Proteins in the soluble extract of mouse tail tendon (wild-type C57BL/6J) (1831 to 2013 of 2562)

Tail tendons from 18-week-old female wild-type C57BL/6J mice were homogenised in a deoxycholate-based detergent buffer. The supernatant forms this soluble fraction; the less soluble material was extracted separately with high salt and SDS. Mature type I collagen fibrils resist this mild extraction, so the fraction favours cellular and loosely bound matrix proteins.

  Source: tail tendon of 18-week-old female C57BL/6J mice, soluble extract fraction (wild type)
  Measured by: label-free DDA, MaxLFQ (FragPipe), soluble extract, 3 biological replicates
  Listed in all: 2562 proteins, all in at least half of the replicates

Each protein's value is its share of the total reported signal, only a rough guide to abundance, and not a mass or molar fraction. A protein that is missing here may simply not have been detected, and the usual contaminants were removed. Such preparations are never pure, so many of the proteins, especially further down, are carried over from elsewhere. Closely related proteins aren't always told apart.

  Tmed1 Transmembrane emp24 domain-containing protein 1  33 ppm, known location: cell membrane and endoplasmic reticulum
  Mpp1 55 kDa erythrocyte membrane protein  33 ppm, known location: cell membrane and cell projection
  Mapre1 Microtubule-associated protein RP/EB family member 1  33 ppm, known location: cytoplasm and cytoskeleton
  Nt5c 5'(3')-deoxyribonucleotidase, cytosolic type  33 ppm, found in 2 of 3, known location: cytoplasm
  Poglut3 Protein O-glucosyltransferase 3  32 ppm, known location: endoplasmic reticulum
  Fam234a Protein FAM234A  32 ppm, known location: membrane
  Spag9 C-Jun-amino-terminal kinase-interacting protein 4  32 ppm, known location: cytoplasm and perinuclear region
  Txnrd1 Thioredoxin reductase 1, cytoplasmic  32 ppm, known location: cytoplasm
  Adsl Adenylosuccinate lyase  32 ppm
  Ivd Isovaleryl-CoA dehydrogenase, mitochondrial  32 ppm, known location: mitochondrion
  Arfgap3 ADP-ribosylation factor GTPase-activating protein 3  32 ppm, known location: cytoplasm and Golgi
  Rftn2 Raftlin-2  32 ppm, known location: cell membrane
  Zfyve1 Zinc finger FYVE domain-containing protein 1  32 ppm, found in 2 of 3, known location: Golgi and endoplasmic reticulum
  Cops7a COP9 signalosome complex subunit 7a  32 ppm, known location: cytoplasm and nucleus
  Ybx1 Y-box-binding protein 1  32 ppm, found in 2 of 3, known location: cytoplasm and nucleus
  Gng12 Guanine nucleotide-binding protein G(I)/G(S)/G(O) subunit gamma-12  32 ppm, found in 2 of 3, known location: cell membrane
  Serpinb1a Leukocyte elastase inhibitor A  32 ppm, known location: secreted and cytoplasm
  Gsr Glutathione reductase, mitochondrial  32 ppm, known location: mitochondrion and cytoplasm
  Wnk1 Serine/threonine-protein kinase WNK1  32 ppm, known location: cytoplasm and nucleus
  Hsd17b8 (3R)-3-hydroxyacyl-CoA dehydrogenase  32 ppm, known location: mitochondrion
  Sorcs2 VPS10 domain-containing receptor SorCS2  32 ppm, known location: cell membrane and cell projection
  Arxes1 Adipocyte-related X-chromosome expressed sequence 1  32 ppm, known location: endoplasmic reticulum
  Armc10 Armadillo repeat-containing protein 10  32 ppm, known location: endoplasmic reticulum and mitochondrion
  Scamp1 Secretory carrier-associated membrane protein 1  32 ppm, found in 2 of 3, known location: Golgi and recycling endosome membrane
  Anxa3 Annexin A3  31 ppm
  Eif3k Eukaryotic translation initiation factor 3 subunit K  31 ppm, known location: nucleus and cytoplasm
  Eif5 Eukaryotic translation initiation factor 5  31 ppm, known location: cytoplasm
  Hexb Beta-hexosaminidase subunit beta  31 ppm, known location: lysosome and cytoplasmic vesicle
  Eif2s2 Eukaryotic translation initiation factor 2 subunit 2  31 ppm, found in 2 of 3, known location: cytoplasm and cytosol
  Ppp6c Serine/threonine-protein phosphatase 6 catalytic subunit  31 ppm, found in 2 of 3, known location: mitochondrion and cytoplasm
  Naalad2 N-acetylated-alpha-linked acidic dipeptidase 2  31 ppm, known location: cell membrane
  Fbxo2 F-box only protein 2  31 ppm, found in 2 of 3, known location: cytoplasm and microsome membrane
  Tpt1 Translationally-controlled tumor protein  31 ppm, known location: cytoplasm
  Rcn2 Reticulocalbin-2  31 ppm, found in 2 of 3, known location: endoplasmic reticulum
  Nudt21 Cleavage and polyadenylation specificity factor subunit 5  31 ppm, known location: nucleus and cytoplasm
  Mat2b Methionine adenosyltransferase 2 subunit beta  31 ppm
  Cdipt CDP-diacylglycerol--inositol 3-phosphatidyltransferase  31 ppm, found in 2 of 3, known location: endoplasmic reticulum and cell membrane
  Tollip Toll-interacting protein  31 ppm, known location: cytoplasm and endosome
  Copz2 Coatomer subunit zeta-2  31 ppm, known location: cytoplasm and cytosol
  Abcd3 ATP-binding cassette sub-family D member 3  31 ppm, known location: peroxisome
  Nampt Nicotinamide phosphoribosyltransferase  31 ppm, known location: nucleus and cytoplasm
  Araf Serine/threonine-protein kinase A-Raf  31 ppm
  Bcam Basal cell adhesion molecule  30 ppm, known location: cell membrane
  Psmd4 26S proteasome non-ATPase regulatory subunit 4  30 ppm, found in 2 of 3
  Ighv6-3 Immunoglobulin heavy variable 6-3  30 ppm
  Cd163 Scavenger receptor cysteine-rich type 1 protein M130  30 ppm, known location: secreted and cell membrane
  Cdc5l Cell division cycle 5-like protein  30 ppm, known location: nucleus and cytoplasm
  Ufm1 Ubiquitin-fold modifier 1  30 ppm, found in 2 of 3, known location: nucleus and cytoplasm
  Pak2 Serine/threonine-protein kinase PAK 2  30 ppm, known location: cytoplasm and nucleus
  Acin1 Apoptotic chromatin condensation inducer in the nucleus  30 ppm, known location: nucleus and nucleoplasm
  Klkb1 Plasma kallikrein  30 ppm, known location: secreted
  Itga11 Integrin alpha-11  30 ppm, found in 2 of 3, known location: membrane
  Rps29 Small ribosomal subunit protein uS14  30 ppm, found in 2 of 3, known location: cytoplasm and cytosol
  Mybbp1a Myb-binding protein 1A  30 ppm, known location: nucleus and nucleolus
  Cgnl1 Cingulin-like protein 1  30 ppm, known location: cell junction and tight junction
  Gps1 COP9 signalosome complex subunit 1  30 ppm, found in 2 of 3, known location: cytoplasm and nucleus
  Col4a1 Collagen alpha-1(IV) chain  30 ppm, known location: secreted and extracellular space
  Ppp1r7 Protein phosphatase 1 regulatory subunit 7  30 ppm, known location: nucleus
  Cox4i2 Cytochrome c oxidase subunit 4 isoform 2, mitochondrial  30 ppm, known location: mitochondrion
  Nsfl1c NSFL1 cofactor p47  30 ppm, known location: nucleus and Golgi
  Stk24 Serine/threonine-protein kinase 24  30 ppm, known location: cytoplasm and nucleus
  Gcat 2-amino-3-ketobutyrate coenzyme A ligase, mitochondrial  30 ppm, known location: mitochondrion and nucleus
  Synj2bp Synaptojanin-2-binding protein  29 ppm, known location: mitochondrion and cytoplasm
  Fmnl2 Formin-like protein 2  29 ppm, found in 2 of 3
  Rap2a Ras-related protein Rap-2a  29 ppm, known location: midbody and cell projection
  Ipo5 Importin-5  29 ppm, known location: cytoplasm and nucleus
  Nsdhl Sterol-4-alpha-carboxylate 3-dehydrogenase, decarboxylating  29 ppm, known location: endoplasmic reticulum and lipid droplet
  Spon2 Spondin-2  29 ppm, known location: secreted and extracellular space
  Fhl3 Four and a half LIM domains protein 3  29 ppm, found in 2 of 3, known location: nucleus and cytoplasm
  Tor1aip2 Torsin-1A-interacting protein 2  29 ppm, known location: endoplasmic reticulum and nucleus
  Auh Methylglutaconyl-CoA hydratase, mitochondrial  29 ppm, known location: mitochondrion
  Erbin Erbin  29 ppm, known location: cell junction and hemidesmosome
  Ssbp1 Single-stranded DNA-binding protein, mitochondrial  29 ppm, known location: mitochondrion
  Appl2 DCC-interacting protein 13-beta  29 ppm, found in 2 of 3, known location: early endosome membrane and nucleus
  Pcdhgc3 Protocadherin gamma subfamily C, 3  29 ppm, found in 2 of 3
  Dcakd Dephospho-CoA kinase domain-containing protein  29 ppm, found in 2 of 3
  Nckap1 Nck-associated protein 1  29 ppm, known location: cell membrane and cell projection
  Eif4g2 Eukaryotic translation initiation factor 4 gamma 2  29 ppm
  Ufl1 E3 UFM1-protein ligase 1  29 ppm, found in 2 of 3, known location: endoplasmic reticulum and cytoplasm
  Cyba Cytochrome b-245 light chain  29 ppm, known location: cell membrane
  Actr10 Actin-related protein 10  29 ppm, known location: cytoplasm and cytoskeleton
  Eef1d Elongation factor 1-delta  28 ppm, found in 2 of 3
  Impdh2 Inosine-5'-monophosphate dehydrogenase 2  28 ppm, known location: cytoplasm and nucleus
  Mrpl4 Large ribosomal subunit protein uL4m  28 ppm, known location: mitochondrion
  Cryl1 Lambda-crystallin homolog  28 ppm, known location: cytoplasm
  Nfib Nuclear factor 1 B-type  28 ppm, found in 2 of 3, known location: nucleus
  Yars1 Tyrosine--tRNA ligase, cytoplasmic  28 ppm, known location: cytoplasm and nucleus
  Nae1 NEDD8-activating enzyme E1 regulatory subunit  28 ppm, found in 2 of 3, known location: cell membrane
  Cers2 Ceramide synthase 2  28 ppm, found in 2 of 3, known location: endoplasmic reticulum
  Gcdh Glutaryl-CoA dehydrogenase, mitochondrial  28 ppm, found in 2 of 3, known location: mitochondrion
  Sorbs2 Sorbin and SH3 domain-containing protein 2  28 ppm, found in 2 of 3, known location: cytoplasm and perinuclear region
  Timp2 Metalloproteinase inhibitor 2  28 ppm, known location: secreted
  Bcas1 Breast carcinoma-amplified sequence 1 homolog  28 ppm, found in 2 of 3, known location: cytoplasm
  Ppp1cc Serine/threonine-protein phosphatase PP1-gamma catalytic subunit  28 ppm, known location: cytoplasm and nucleus
  Fis1 Mitochondrial fission 1 protein  28 ppm, found in 2 of 3, known location: mitochondrion and peroxisome
  Lnpk Endoplasmic reticulum junction formation protein lunapark  28 ppm, known location: endoplasmic reticulum
  Nr3c1 Glucocorticoid receptor  27 ppm, found in 2 of 3, known location: cytoplasm and nucleus
  Vps33a Vacuolar protein sorting-associated protein 33A  27 ppm, found in 2 of 3, known location: cytoplasmic vesicle and late endosome membrane
  Yipf4 Protein YIPF4  27 ppm, known location: Golgi
  Crat Carnitine O-acetyltransferase  27 ppm, known location: endoplasmic reticulum and peroxisome
  Nlrx1 NLR family member X1  27 ppm, found in 2 of 3, known location: mitochondrion
  Comt Catechol O-methyltransferase  27 ppm, found in 2 of 3, known location: cytoplasm and cell membrane
  Pstpip1 Proline-serine-threonine phosphatase-interacting protein 1  27 ppm, known location: cytoplasm and perinuclear region
  Atp9b Probable phospholipid-transporting ATPase IIB  27 ppm, found in 2 of 3, known location: Golgi
  Dpp3 Dipeptidyl peptidase 3  27 ppm, found in 2 of 3, known location: cytoplasm and cytosol
  Actl6a Actin-like protein 6A  27 ppm, found in 2 of 3, known location: nucleus
  Dynlrb1 Dynein light chain roadblock-type 1  27 ppm, known location: cytoplasm and cytoskeleton
  Akap12 A-kinase anchor protein 12  27 ppm, found in 2 of 3, known location: cytoplasm and cytoskeleton
  Adgre5 Adhesion G protein-coupled receptor E5  27 ppm, found in 2 of 3, known location: cell membrane and secreted
  Fat1 FAT atypical cadherin 1  27 ppm, found in 2 of 3
  Coq6 Ubiquinone biosynthesis monooxygenase COQ6, mitochondrial  27 ppm, known location: mitochondrion and Golgi
  Aimp2 Aminoacyl tRNA synthase complex-interacting multifunctional protein 2  27 ppm, found in 2 of 3, known location: cytoplasm and cytosol
  Card19 Caspase recruitment domain-containing protein 19  27 ppm, known location: endoplasmic reticulum and mitochondrion
  Mxra7 Matrix-remodeling-associated protein 7  27 ppm, known location: membrane
  Rap1gds1 Rap1 GTPase-GDP dissociation stimulator 1  27 ppm, known location: cytoplasm and cytosol
  Usp7 Ubiquitin carboxyl-terminal hydrolase 7  27 ppm, found in 2 of 3, known location: nucleus and cytoplasm
  Serhl Serine hydrolase-like protein  27 ppm, found in 2 of 3, known location: cytoplasm and perinuclear region
  Inhca Inhibitor of carbonic anhydrase  27 ppm, known location: secreted
  Cpq Carboxypeptidase Q  27 ppm, known location: endoplasmic reticulum and Golgi
  Mtnd1 NADH-ubiquinone oxidoreductase chain 1  26 ppm, known location: mitochondrion
  Mgat2 Alpha-1,6-mannosyl-glycoprotein 2-beta-N-acetylglucosaminyltransferase  26 ppm, known location: Golgi
  Ppp1r12b Protein phosphatase 1 regulatory subunit 12B  26 ppm, known location: cytoplasm and cytoskeleton
  Atxn2l Ataxin-2-like protein  26 ppm, found in 2 of 3, known location: membrane and cytoplasm
  Cd14 Monocyte differentiation antigen CD14  26 ppm, known location: cell membrane and secreted
  Ndufb6 NADH dehydrogenase [ubiquinone] 1 beta subcomplex subunit 6  26 ppm, found in 2 of 3, known location: mitochondrion
  Arhgdib Rho GDP-dissociation inhibitor 2  26 ppm, found in 2 of 3, known location: cytoplasm and cytosol
  Hnrnpll Heterogeneous nuclear ribonucleoprotein L-like  26 ppm
  Sfxn2 Sideroflexin-2  26 ppm, found in 2 of 3, known location: mitochondrion
  Ttc39b Tetratricopeptide repeat protein 39B  26 ppm
  Cyb5r1 NADH-cytochrome b5 reductase 1  26 ppm, found in 2 of 3, known location: membrane
  Slc12a2 Solute carrier family 12 member 2  26 ppm, found in 2 of 3, known location: basolateral cell membrane
  Hnrnpr Heterogeneous nuclear ribonucleoprotein R  26 ppm
  Phlda3 Pleckstrin homology-like domain family A member 3  26 ppm, found in 2 of 3, known location: cytoplasm and membrane
  Ethe1 Persulfide dioxygenase ETHE1, mitochondrial  26 ppm, found in 2 of 3, known location: cytoplasm and nucleus
  Il6st Interleukin-6 receptor subunit beta  26 ppm, known location: cell membrane
  Pccb Propionyl-CoA carboxylase beta chain, mitochondrial  26 ppm, known location: mitochondrion
  Pkd2 Polycystin-2  26 ppm, known location: cell projection and cilium membrane
  Sh3glb1 Endophilin-B1  26 ppm, found in 2 of 3, known location: cytoplasm and Golgi
  Ak2 Adenylate kinase 2, mitochondrial  26 ppm, known location: mitochondrion
  Ahsa1 Activator of 90 kDa heat shock protein ATPase homolog 1  26 ppm, known location: cytoplasm and cytosol
  Htra2 Serine protease HTRA2, mitochondrial  26 ppm, found in 2 of 3, known location: mitochondrion
  Atp6v1c1 V-type proton ATPase subunit C 1  26 ppm, found in 2 of 3, known location: cytoplasmic vesicle and secretory vesicle
  Itga10 Integrin, alpha 10  25 ppm
  Tmem214 Transmembrane protein 214  25 ppm, found in 2 of 3, known location: endoplasmic reticulum
  Lbr Delta(14)-sterol reductase LBR  25 ppm, found in 2 of 3, known location: nucleus and cytoplasm
  Fnta Protein farnesyltransferase/geranylgeranyltransferase type-1 subunit alpha  25 ppm
  Ncdn Neurochondrin  25 ppm, found in 2 of 3, known location: cytoplasm and cytosol
  Cpn2 Carboxypeptidase N subunit 2  25 ppm, found in 2 of 3, known location: secreted
  Man2a1 Alpha-mannosidase 2  25 ppm, known location: Golgi
  Fndc3b Fibronectin type III domain-containing protein 3B  25 ppm, found in 2 of 3, known location: membrane
  Aldh7a1 Alpha-aminoadipic semialdehyde dehydrogenase  25 ppm, known location: cytoplasm and cytosol
  Slc1a4 Neutral amino acid transporter A  25 ppm, found in 2 of 3, known location: membrane and melanosome
  Apex1 DNA repair nuclease/redox regulator APEX1  25 ppm, known location: nucleus and nucleolus
  Tmem119 Transmembrane protein 119  25 ppm, found in 2 of 3, known location: cell membrane and cytoplasm
  Galnt2 Polypeptide N-acetylgalactosaminyltransferase 2  25 ppm, found in 2 of 3, known location: Golgi and secreted
  Gnpda2 Glucosamine-6-phosphate deaminase 2  25 ppm, known location: cytoplasm
  Commd2 COMM domain-containing protein 2  25 ppm, known location: cytoplasm
  Scyl1 N-terminal kinase-like protein  25 ppm, found in 2 of 3, known location: cytoplasm and cytoskeleton
  Ak4 Adenylate kinase 4, mitochondrial  25 ppm, known location: mitochondrion
  Rab11fip5 Rab11 family-interacting protein 5  25 ppm, found in 2 of 3, known location: cytoplasm and recycling endosome membrane
  Tpm3 Tropomyosin 3, gamma  25 ppm, found in 2 of 3
  Gbe1 1,4-alpha-glucan-branching enzyme  25 ppm, found in 2 of 3
  Rab32 Ras-related protein Rab-32  25 ppm, found in 2 of 3, known location: mitochondrion and cytoplasmic vesicle
  Prpf6 Pre-mRNA-processing factor 6  25 ppm, known location: nucleus and nucleoplasm
  Map1s Microtubule-associated protein 1S  25 ppm, known location: nucleus and cytoplasm
  Cc2d1a Coiled-coil and C2 domain-containing protein 1A  25 ppm, found in 2 of 3, known location: cytoplasm and nucleus
  Agfg1 Arf-GAP domain and FG repeat-containing protein 1  25 ppm, found in 2 of 3, known location: nucleus and cytoplasmic vesicle
  Sirt2 NAD-dependent protein deacetylase sirtuin-2  25 ppm, found in 2 of 3, known location: nucleus and cytoplasm
  Diaph1 Protein diaphanous homolog 1  25 ppm, known location: cell membrane and cell projection
  Ank3 Ankyrin-3  25 ppm, found in 2 of 3, known location: cytoplasm and cytoskeleton
  Ptbp3 Polypyrimidine tract-binding protein 3  25 ppm
  Lama3 Laminin subunit alpha-3  25 ppm, known location: secreted and extracellular space
  Snx27 Sorting nexin-27  25 ppm, found in 2 of 3, known location: early endosome membrane and cytoplasm
  Aldh3b1 Aldehyde dehydrogenase family 3 member B1  25 ppm, found in 2 of 3, known location: cell membrane
  Ano10 Anoctamin-10  25 ppm, known location: cell membrane
  Itih5 Inter-alpha-trypsin inhibitor heavy chain H5  24 ppm, known location: secreted
  Dnajc1 DnaJ homolog subfamily C member 1  24 ppm, found in 2 of 3, known location: endoplasmic reticulum and nucleus
  Selenot Thioredoxin reductase-like selenoprotein T  24 ppm, found in 2 of 3, known location: endoplasmic reticulum
  Hspa2 Heat shock-related 70 kDa protein 2  24 ppm, found in 2 of 3, known location: cytoplasm and cytoskeleton
  Islr Immunoglobulin superfamily containing leucine-rich repeat protein  24 ppm, known location: secreted
  Gtpbp1 GTP-binding protein 1  24 ppm, known location: cytoplasm
  Ptcd3 Small ribosomal subunit protein mS39  24 ppm, found in 2 of 3, known location: mitochondrion
  Ddx19a ATP-dependent RNA helicase DDX19A  24 ppm, known location: cytoplasm and nucleus